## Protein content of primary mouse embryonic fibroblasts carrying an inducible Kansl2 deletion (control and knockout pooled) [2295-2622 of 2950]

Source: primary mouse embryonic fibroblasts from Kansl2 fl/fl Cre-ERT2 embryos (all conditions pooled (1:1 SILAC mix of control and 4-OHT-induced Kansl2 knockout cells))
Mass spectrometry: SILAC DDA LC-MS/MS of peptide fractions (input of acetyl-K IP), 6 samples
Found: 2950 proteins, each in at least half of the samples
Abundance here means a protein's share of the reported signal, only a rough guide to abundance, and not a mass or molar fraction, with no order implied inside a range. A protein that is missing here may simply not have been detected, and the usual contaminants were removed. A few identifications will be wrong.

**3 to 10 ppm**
Gene,Protein id,Protein name
Abhd14b,Q8VCR7,Putative protein-lysine deacylase ABHD14B
Abhd16a,Q9Z1Q2,Phosphatidylserine lipase ABHD16A
Abracl,Q4KML4,Costars family protein ABRACL
Adgrg2,Q8CJ12,Adhesion G-protein coupled receptor G2
Agfg1,Q8K2K6,Arf-GAP domain and FG repeat-containing protein 1
Akr1b8,P45377,Aldose reductase-related protein 2
Akr7a2,Q8CG76,Aflatoxin B1 aldehyde reductase member 2
Aldh1b1,Q9CZS1,"Aldehyde dehydrogenase X, mitochondrial"
Alg2,Q9DBE8,"Alpha-1,3/1,6-mannosyltransferase ALG2"
Ampd2,Q9DBT5,AMP deaminase 2
Ap1s1,P61967,AP-1 complex subunit sigma-1A
Apmap,Q9D7N9,Adipocyte plasma membrane-associated protein
Arl3,Q9WUL7,ADP-ribosylation factor-like protein 3
Asah2,Q9JHE3,Neutral ceramidase
Asap1,Q9QWY8,"Arf-GAP with SH3 domain, ANK repeat and PH domain-containing protein 1"
Atp9b,P98195,Probable phospholipid-transporting ATPase IIB
Axl,Q00993,Tyrosine-protein kinase receptor UFO
Bcl2l13,P59017,Bcl-2-like protein 13
Bin1,O08539,Myc box-dependent-interacting protein 1
Bola1,Q9D8S9,BolA-like protein 1
Brox,Q8K2Q7,BRO1 domain-containing protein BROX
Cacna2d1,O08532,Voltage-dependent calcium channel subunit alpha-2/delta-1
Camk1,Q91YS8,Calcium/calmodulin-dependent protein kinase type 1
Capn1,O35350,Calpain-1 catalytic subunit
Cav2,Q9WVC3,Caveolin-2
Cbr3,Q8K354,Carbonyl reductase [NADPH] 3
Ccdc102a,Q3TMW1,Coiled-coil domain-containing protein 102A
Ccnd2,P30280,G1/S-specific cyclin-D2
Cd248,Q91V98,Endosialin
Cd80,Q00609,T-lymphocyte activation antigen CD80
Cd82,P40237,CD82 antigen
Cd99l2,Q8BIF0,CD99 antigen-like protein 2
Celf1,P28659,CUGBP Elav-like family member 1
Cept1,Q8BGS7,Choline/ethanolaminephosphotransferase 1
Cgref1,Q8R1U2,Cell growth regulator with EF hand domain protein 1
Cherp,Q8CGZ0,Calcium homeostasis endoplasmic reticulum protein
Chid1,Q922Q9,Chitinase domain-containing protein 1
Chmp1a,Q921W0,Charged multivesicular body protein 1a
Chmp2b,Q8BJF9,Charged multivesicular body protein 2b
Cisd2,Q9CQB5,CDGSH iron-sulfur domain-containing protein 2
Coa7,Q921H9,Cytochrome c oxidase assembly factor 7
Cog8,Q9JJA2,Conserved oligomeric Golgi complex subunit 8
Col6a3,E9PWQ3,Collagen alpha-3(VI) chain
Commd10,Q8JZY2,COMM domain-containing protein 10
Commd9,Q8K2Q0,COMM domain-containing protein 9
Cpq,Q9WVJ3,Carboxypeptidase Q
Cpsf4,Q8BQZ5,Cleavage and polyadenylation specificity factor subunit 4
Crabp1,P62965,Cellular retinoic acid-binding protein 1
Crkl,P47941,Crk-like protein
Crlf1,Q9JM58,Cytokine receptor-like factor 1
Cstf2,Q8BIQ5,Cleavage stimulation factor subunit 2
Cstf3,Q99LI7,Cleavage stimulation factor subunit 3
Cth,Q8VCN5,Cystathionine gamma-lyase
Ctnnbl1,Q9CWL8,Beta-catenin-like protein 1
Cul3,Q9JLV5,Cullin-3
Cyp1b1,Q64429,Cytochrome P450 1B1
Ddx27,Q921N6,Probable ATP-dependent RNA helicase DDX27
Ddx39a,Q8VDW0,ATP-dependent RNA helicase DDX39A
Ddx54,Q8K4L0,ATP-dependent RNA helicase DDX54
Des,P31001,Desmin
Dhx8,A2A4P0,ATP-dependent RNA helicase DHX8
Dner,Q8JZM4,Delta and Notch-like epidermal growth factor-related receptor
Dock11,A2AF47,Dedicator of cytokinesis protein 11
Dpf2,Q61103,Zinc finger protein ubi-d4
Dpy19l1,A6X919,Protein C-mannosyl-transferase DPY19L1
Ech1,O35459,"Delta(3,5)-Delta(2,4)-dienoyl-CoA isomerase, mitochondrial"
Ecpas,Q6PDI5,Proteasome adapter and scaffold protein ECM29
Efnb1,P52795,Ephrin-B1
Efnb2,P52800,Ephrin-B2
Eif2b3,B1AUN3,Translation initiation factor eIF2B subunit gamma
Eif2b5,Q8CHW4,Translation initiation factor eIF2B subunit epsilon
Elp1,Q7TT37,Elongator complex protein 1
Endod1,Q8C522,Endonuclease domain-containing 1 protein
Exoc4,O35382,Exocyst complex component 4
Faf1,P54731,FAS-associated factor 1
Fah,P35505,Fumarylacetoacetase
Fip1l1,Q9D824,Pre-mRNA 3'-end-processing factor FIP1
Fkbp15,Q6P9Q6,FK506-binding protein 15
Ftl1,P29391,Ferritin light chain 1
Fzd1,O70421,Frizzled-1
Gabarapl1/Gabarap,Q8R3R8,Gamma-aminobutyric acid receptor-associated protein-like 1
Get4,Q9D1H7,Golgi to ER traffic protein 4 homolog
Gfus,P23591,GDP-L-fucose synthase
Gnpnat1,Q9JK38,Glucosamine 6-phosphate N-acetyltransferase
Golm2,Q6P2L7,Protein GOLM2
Grcc10,O35127,Protein C10
Gtf2i,Q9ESZ8,General transcription factor II-I
Hint2,Q9D0S9,Adenosine 5'-monophosphoramidase HINT2
Hmgn5,Q9JL35,High mobility group nucleosome-binding domain-containing protein 5
Hs1bp3,Q3TC93,HCLS1-binding protein 3
Htatsf1,Q8BGC0,17S U2 SnRNP complex component HTATSF1
Huwe1,Q7TMY8,E3 ubiquitin-protein ligase HUWE1
Hydin,Q80W93,Hydrocephalus-inducing protein
Iah1,Q9DB29,Isoamyl acetate-hydrolyzing esterase 1 homolog
Igbp1,Q61249,Immunoglobulin-binding protein 1
Ikbkg,O88522,NF-kappa-B essential modulator
Itfg1,Q99KW9,T-cell immunomodulatory protein
Itsn1,Q9Z0R4,Intersectin-1
Jag1,Q9QXX0,Protein jagged-1
Jagn1,Q5XKN4,Protein jagunal homolog 1
Jpt1,P97825,Jupiter microtubule associated homolog 1
Kif13b,E9Q4K7,Kinesin-like protein
Kif1c,O35071,Kinesin-like protein KIF1C
Kras,P32883,GTPase KRas
Larp7,Q05CL8,La-related protein 7
Lpgat1,Q91YX5,Acyl-CoA:lysophosphatidylglycerol acyltransferase 1
Lsm12,Q9D0R8,Protein LSM12
Luc7l,Q9CYI4,Putative RNA-binding protein Luc7-like 1
Lypla2,Q9WTL7,Acyl-protein thioesterase 2
Lyrm4,Q8K215,LYR motif-containing protein 4
Lzic,Q8K3C3,Protein LZIC
Maged1,Q9QYH6,Melanoma-associated antigen D1
Man2b1,O09159,Lysosomal alpha-mannosidase
Map2k1,P31938,Dual specificity mitogen-activated protein kinase kinase 1
Map3k20,Q9ESL4,Mitogen-activated protein kinase kinase kinase 20
Map4k4,P97820,Mitogen-activated protein kinase kinase kinase kinase 4
Mcat,Q8R3F5,"Malonyl-CoA-acyl carrier protein transacylase, mitochondrial"
Mccc2,Q3ULD5,"Methylcrotonoyl-CoA carboxylase beta chain, mitochondrial"
Mcm3,P25206,DNA replication licensing factor MCM3
Mcm4,P49717,DNA replication licensing factor MCM4
Mcm6,P97311,DNA replication licensing factor MCM6
Memo1,Q91VH6,Protein MEMO1
Metap1,Q8BP48,Methionine aminopeptidase 1
Mfsd1,Q9DC37,Lysosomal dipeptide transporter MFSD1
Mgrn1/Rnf157,Q9D074,E3 ubiquitin-protein ligase MGRN1
Mien1,Q9CQ86,Migration and invasion enhancer 1
Mob1a/Mob1b,Q921Y0,MOB kinase activator 1A
Mrpl53,Q9D1H8,Large ribosomal subunit protein mL53
Mrps9,Q9D7N3,Small ribosomal subunit protein uS9m
Mrrf,Q9D6S7,"Ribosome-recycling factor, mitochondrial"
Mtrex,Q9CZU3,Exosome RNA helicase MTR4
Mvk,Q9R008,Mevalonate kinase
Myg1,Q9JK81,MYG1 exonuclease
Myo6,Q64331,Unconventional myosin-VI
Naa50,Q6PGB6,N-alpha-acetyltransferase 50
Nae1,Q8VBW6,NEDD8-activating enzyme E1 regulatory subunit
Nagk,Q9QZ08,N-acetyl-D-glucosamine kinase
Napg,Q9CWZ7,Gamma-soluble NSF attachment protein
Ndufc2,Q9CQ54,NADH dehydrogenase [ubiquinone] 1 subunit C2
Ndufs7,Q9DC70,"NADH dehydrogenase [ubiquinone] iron-sulfur protein 7, mitochondrial"
Nek7,Q9ES74,Serine/threonine-protein kinase Nek7
Nisch,Q80TM9,Nischarin
Nme4,Q9WV84,"Nucleoside diphosphate kinase, mitochondrial"
Nqo1,Q64669,NAD(P)H dehydrogenase [quinone] 1
Nt5c,Q9JM14,"5'(3')-deoxyribonucleotidase, cytosolic type"
Osbpl9,A2A8Z1,Oxysterol-binding protein-related protein 9
Pacsin3,Q99JB8,Protein kinase C and casein kinase II substrate protein 3
Pafah1b2,Q61206,Platelet-activating factor acetylhydrolase IB subunit alpha2
Pak1ip1,Q9DCE5,p21-activated protein kinase-interacting protein 1
Pbdc1,Q9D0B6,Protein PBDC1
Pcca,Q91ZA3,"Propionyl-CoA carboxylase alpha chain, mitochondrial"
Pcdh18,Q8VHR0,Protocadherin 18
Pcdh7,A2RS43,Protocadherin 7
Pcyox1l,Q8C7K6,Prenylcysteine oxidase 1-like
Pdcd5,P56812,Programmed cell death protein 5
Pdcl3,Q8BVF2,Phosducin-like protein 3
Pdk3,Q922H2,"[Pyruvate dehydrogenase (acetyl-transferring)] kinase isozyme 3, mitochondrial"
Phldb1,Q6PDH0,Pleckstrin homology-like domain family B member 1
Phpt1,Q9DAK9,14 kDa phosphohistidine phosphatase
Plekhf1,Q3TB82,Pleckstrin homology domain-containing family F member 1
Plrg1,Q922V4,Pleiotropic regulator 1
Pltp,P55065,Phospholipid transfer protein
Poglut2,Q9JHP7,Protein O-glucosyltransferase 2
Poglut3,G5E897,Protein O-glucosyltransferase 3
Ppm1a,P49443,Protein phosphatase 1A
Ppp1r7,Q3UM45,Protein phosphatase 1 regulatory subunit 7
Pqbp1,Q91VJ5,Polyglutamine-binding protein 1
Prcp,Q7TMR0,Lysosomal Pro-X carboxypeptidase
Prkag2,Q91WG5,5'-AMP-activated protein kinase subunit gamma-2
Prkg1,P0C605,cGMP-dependent protein kinase 1
Prpf38a,Q4FK66,Pre-mRNA-splicing factor 38A
Prrc2a,Q7TSC1,Protein PRRC2A
Psen2/Psen1,Q61144,Presenilin-2
Psmd9,Q9CR00,26S proteasome non-ATPase regulatory subunit 9
Ptpa,P58389,Serine/threonine-protein phosphatase 2A activator
Pum3,Q8BKS9,Pumilio homolog 3
Q6PIU9,Q6PIU9,Uncharacterized protein FLJ45252 homolog
Rab31,Q921E2,Ras-related protein Rab-31
Rab3gap1,Q80UJ7,Rab3 GTPase-activating protein catalytic subunit
Rab43,Q8CG50,Ras-related protein Rab-43
Rab4b,Q91ZR1,Ras-related protein Rab-4B
Rab8b,P61028,Ras-related protein Rab-8B
Rabac1,Q9Z0S9,Prenylated Rab acceptor protein 1
Rabep1,O35551,Rab GTPase-binding effector protein 1
Rbm26,Q6NZN0,RNA-binding protein 26
Rdh13,Q8CEE7,Retinol dehydrogenase 13
Reps1,O54916,RalBP1-associated Eps domain-containing protein 1
Rhob,P62746,Rho-related GTP-binding protein RhoB
Rnd3,P61588,Rho-related GTP-binding protein RhoE
Rnf213,E9Q555,E3 ubiquitin-protein ligase RNF213
Rnmt,Q9D0L8,mRNA cap guanine-N(7) methyltransferase
Rpa1,Q8VEE4,Replication protein A 70 kDa DNA-binding subunit
Rpap1,Q80TE0,RNA polymerase II-associated protein 1
Rrp12,Q6P5B0,RRP12-like protein
Rrp9,Q91WM3,U3 small nucleolar RNA-interacting protein 2
Sart1,Q9Z315,U4/U6.U5 tri-snRNP-associated protein 1
Scaf11,E9PZM7,SR-related CTD-associated factor 11
Scyl1,Q9EQC5,N-terminal kinase-like protein
Sec16a,E9QAT4,Protein transport protein Sec16A
Seh1l,Q8R2U0,Nucleoporin SEH1
Sema3f,O88632,Semaphorin-3F
Sephs1,Q8BH69,"Selenide, water dikinase 1"
Sf3a2,Q62203,Splicing factor 3A subunit 2
Sfr1,Q8BP27,Swi5-dependent recombination DNA repair protein 1 homolog
Skic3,F8VPK0,Superkiller complex protein 3
Slc11a2,P49282,Natural resistance-associated macrophage protein 2
Slc25a10,Q9QZD8,Mitochondrial dicarboxylate carrier
Slc25a22,Q9D6M3,Mitochondrial glutamate carrier 1
Slc27a3,O88561,Long-chain fatty acid transport protein 3
Slc2a1,P17809,"Solute carrier family 2, facilitated glucose transporter member 1"
Slc33a1,Q99J27,Acetyl-coenzyme A transporter 1
Slc4a7,Q8BTY2,Sodium bicarbonate cotransporter 3
Slc7a2,P18581,Cationic amino acid transporter 2
Smtn,Q921U8,Smoothelin
Snx6,Q6P8X1,Sorting nexin-6
Sorbs3,Q9R1Z8,Vinexin
Sorcs2,Q9EPR5,VPS10 domain-containing receptor SorCS2
Spag9,Q58A65,C-Jun-amino-terminal kinase-interacting protein 4
Spart,Q8R1X6,Spartin
Spg21,Q9CQC8,Maspardin
Spns1,Q8R0G7,Protein spinster homolog 1
Spryd4,Q91WK1,SPRY domain-containing protein 4
Sptlc2,P97363,Serine palmitoyltransferase 2
Srfbp1,Q9CZ91,Serum response factor-binding protein 1
Srp9,P49962,Signal recognition particle 9 kDa protein
Stam2,O88811,Signal transducing adapter molecule 2
Stx8,O88983,Syntaxin-8
Sumf1,Q8R0F3,Formylglycine-generating enzyme
Supt5h,O55201,Transcription elongation factor SPT5
Svep1,A2AVA0,"Sushi, von Willebrand factor type A, EGF and pentraxin domain-containing protein 1"
Swap70,Q6A028,Switch-associated protein 70
Tapbp,Q9R233,Tapasin
Tbcb,Q9D1E6,Tubulin-folding cofactor B
Tbcd,Q8BYA0,Tubulin-specific chaperone D
Tbrg4,Q91YM4,FAST kinase domain-containing protein 4
Tcerg1,Q8CGF7,Transcription elongation regulator 1
Thoc5,Q8BKT7,THO complex subunit 5 homolog
Tia1,P52912,Cytotoxic granule associated RNA binding protein TIA1
Tmem115,Q9WUH1,Transmembrane protein 115
Tmem176a,Q9DCS1,Transmembrane protein 176A
Tmem63b,Q3TWI9,Mechanosensitive cation channel TMEM63B
Tomm5,B1AXP6,Mitochondrial import receptor subunit TOM5 homolog
Tp53bp1,P70399,TP53-binding protein 1
Tpd52,Q62393,Tumor protein D52
Tprg1l,Q9DBS2,Tumor protein p63-regulated gene 1-like protein
Triobp,Q99KW3,TRIO and F-actin-binding protein
Trip12,G5E870,E3 ubiquitin-protein ligase TRIP12
Trir,Q9D735,Telomerase RNA component interacting RNase
Trnt1,Q8K1J6,"CCA tRNA nucleotidyltransferase 1, mitochondrial"
Tsnax,Q9QZE7,Translin-associated protein X
Ttyh3,Q6P5F7,Protein tweety homolog 3
Ube4a,E9Q735,Ubiquitin conjugation factor E4 A
Ube4b,Q9ES00,Ubiquitin conjugation factor E4 B
Ubl4a,P21126,Ubiquitin-like protein 4A
Ubxn1,Q922Y1,UBX domain-containing protein 1
Usp39,Q3TIX9,Ubiquitin carboxyl-terminal hydrolase 39
Vac14,Q80WQ2,Protein VAC14 homolog
Vps16,Q920Q4,Vacuolar protein sorting-associated protein 16 homolog
Vps18,Q8R307,Vacuolar protein sorting-associated protein 18 homolog
Vps26c,O35075,Vacuolar protein sorting-associated protein 26C
Vps41,Q5KU39,Vacuolar protein sorting-associated protein 41 homolog
Vps4b,P46467,Vacuolar protein sorting-associated protein 4B
Vta1,Q9CR26,Vacuolar protein sorting-associated protein VTA1 homolog
Washc1,Q8VDD8,WASH complex subunit 1
Washc2,Q6PGL7,WASH complex subunit 2
Washc4,Q3UMB9,WASH complex subunit 4
Wbp2,P97765,WW domain-binding protein 2
Wdr11,Q8K1X1,WD repeat-containing protein 11
Wdr43,Q6ZQL4,WD repeat-containing protein 43
Wdr5,P61965,WD repeat-containing protein 5
Wfs1,P56695,Wolframin
Wnt5a,P22725,Protein Wnt-5a
Xpo5,Q924C1,Exportin-5
Zc3h11a,Q6NZF1,Zinc finger CCCH domain-containing protein 11A
Zranb2,Q9R020,Zinc finger Ran-binding domain-containing protein 2

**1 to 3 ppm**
Gene,Accession,Name
Acsl1,P41216,Long-chain-fatty-acid--CoA ligase 1
Akap8,Q9DBR0,A-kinase anchor protein 8
Anapc5,Q8BTZ4,Anaphase-promoting complex subunit 5
Armcx2,Q6A058,Armadillo repeat-containing X-linked protein 2
Atp2b4,Q6Q477,Plasma membrane calcium-transporting ATPase 4
Atp6v0a2,P15920,V-type proton ATPase 116 kDa subunit a 2
Bag6,Q9Z1R2,Large proline-rich protein BAG6
Bicd2,Q921C5,Protein bicaudal D homolog 2
Bloc1s1,O55102,Biogenesis of lysosome-related organelles complex 1 subunit 1
Blvra,Q9CY64,Biliverdin reductase A
Ccz1,Q8C1Y8,Vacuolar fusion protein CCZ1 homolog
Cdk1,P11440,Cyclin-dependent kinase 1
Cnot1,Q6ZQ08,CCR4-NOT transcription complex subunit 1
Ctcf,Q61164,Transcriptional repressor CTCF
Dctn4,Q8CBY8,Dynactin subunit 4
Derl1,Q99J56,Derlin-1
Dhrs7,Q9CXR1,Dehydrogenase/reductase SDR family member 7
Diaph1,O08808,Protein diaphanous homolog 1
Efhd2,Q9D8Y0,EF-hand domain-containing protein D2
Fbxl20,Q9CZV8,F-box/LRR-repeat protein 20
Ginm1,Q91WR6,Glycoprotein integral membrane protein 1
Glt8d1,Q6NSU3,Glycosyltransferase 8 domain-containing protein 1
Gstm5,P48774,Glutathione S-transferase Mu 5
Hacl1,Q9QXE0,2-hydroxyacyl-CoA lyase 1
Hectd1,Q69ZR2,E3 ubiquitin-protein ligase HECTD1
Lemd3,Q9WU40,Inner nuclear membrane protein Man1
Lmf2,Q8C3X8,Lipase maturation factor 2
Lrrc17,Q9CXD9,Leucine-rich repeat-containing protein 17
Marchf5,Q3KNM2,E3 ubiquitin-protein ligase MARCHF5
Mat2b,Q99LB6,Methionine adenosyltransferase 2 subunit beta
Mgat1,P27808,"Alpha-1,3-mannosyl-glycoprotein 2-beta-N-acetylglucosaminyltransferase"
Mpdu1,Q9R0Q9,Mannose-P-dolichol utilization defect 1 protein
Nbr1,P97432,Next to BRCA1 gene 1 protein
Nme1,P15532,Nucleoside diphosphate kinase A
Nop10,Q9CQS2,H/ACA ribonucleoprotein complex subunit 3
Nup54,Q8BTS4,Nuclear pore complex protein Nup54
Papss2,O88428,Bifunctional 3'-phosphoadenosine 5'-phosphosulfate synthase 2
Pef1,Q8BFY6,Peflin
Pfkp,Q9WUA3,"ATP-dependent 6-phosphofructokinase, platelet type"
Ppp4r3a,Q6P2K6,Serine/threonine-protein phosphatase 4 regulatory subunit 3A
Prpf31,Q8CCF0,U4/U6 small nuclear ribonucleoprotein Prp31
Ptgr1,Q91YR9,Prostaglandin reductase 1
Ptprm,P28828,Receptor-type tyrosine-protein phosphatase mu
Rab3a,P63011,Ras-related protein Rab-3A
Raph1,F2Z3U3,Ras association (RalGDS/AF-6) and pleckstrin homology domains 1
Raver1,Q9CW46,Ribonucleoprotein PTB-binding 1
Ripk3,Q9QZL0,Receptor-interacting serine/threonine-protein kinase 3
Rptor,Q8K4Q0,Regulatory-associated protein of mTOR
Sgcb,P82349,Beta-sarcoglycan
Stard9,Q80TF6,StAR-related lipid transfer protein 9
Strip1/Strip2,Q8C079,Striatin-interacting protein 1
Tomm34,Q9CYG7,Mitochondrial import receptor subunit TOM34
Zc3h4,Q6ZPZ3,Zinc finger CCCH domain-containing protein 4